**Plasma lipid changes in women after four weeks of a saturated-fat-rich isocaloric diet**

Women ate an isocaloric diet with about 42.5% of energy from saturated fat for four weeks. Their fasting plasma lipids were compared with baseline plasma from women before any dietary intervention. Lipids were profiled by reversed-phase LC-MS in positive ion mode and are named by class and total acyl carbons:double bonds.

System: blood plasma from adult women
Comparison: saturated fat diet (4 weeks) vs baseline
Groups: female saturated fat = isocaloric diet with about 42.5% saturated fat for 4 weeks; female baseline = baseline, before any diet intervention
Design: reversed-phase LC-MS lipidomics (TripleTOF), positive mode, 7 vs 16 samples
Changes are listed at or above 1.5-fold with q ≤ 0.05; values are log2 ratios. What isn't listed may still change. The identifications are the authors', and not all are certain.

Of 321 compounds compared, 13 were higher and 4 lower in “female saturated fat” than in “female baseline”.

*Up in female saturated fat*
Molecule	Log2 fold change	Replicates agreeing	q
TG 42:0	+2.2	6/7	0.04
TG 44:0	+2.1	7/7	0.04
TG 44:1	+2.0	6/7	0.05
TG 42:1	+2.0	5/7	0.05
PC 29:0	+1.8	7/7	0.009
TG 40:0	+1.8	6/7	0.04
PC 28:0	+1.5	7/7	0.04
TG 49:1	+1.4	7/7	0.04
TG 49:2	+1.3	7/7	0.04
PC 31:0	+1.2	7/7	0.02
PC 31:1	+1.1	7/7	0.05
TG 49:3	+1.0	7/7	0.04
PC 33:1	+0.8	6/7	0.04

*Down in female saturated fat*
Name	Log2 fold change	Replicates agreeing	q
TG 54:7	-1.3	7/7	0.05
TG 54:6	-1.0	7/7	0.04
TG 54:5	-0.7	7/7	0.04
TG 54:4	-0.6	7/7	0.04

Triglycerides built from short, mostly saturated chains (TG 40:0 to 44:1) rise about three- to fivefold, and phosphatidylcholines and triglycerides with odd total chain lengths, such as PC 29:0 and TG 49:1, rise about 1.7- to 3.6-fold. Both patterns fit a higher intake of saturated, dairy-type fat. The more unsaturated triglycerides TG 54:4 to 54:7 fall. The baseline group includes women assigned to other diets, so the comparison is not paired within individuals.